# Sus scrofa A0A480IQK1 (1-phosphatidylinositol 4-kinase)

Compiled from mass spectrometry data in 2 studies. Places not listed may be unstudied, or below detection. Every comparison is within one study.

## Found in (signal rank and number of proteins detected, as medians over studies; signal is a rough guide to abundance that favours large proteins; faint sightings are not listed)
* pituitary gland  rank 2200 of 6400 (1 study)

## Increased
* backfat of Ningxiang barrow pigs | 240 days vs 60 days of age | 1.4× (n=3)
* backfat of Ningxiang barrow pigs | 360 days vs 60 days of age | 1.4× (n=3)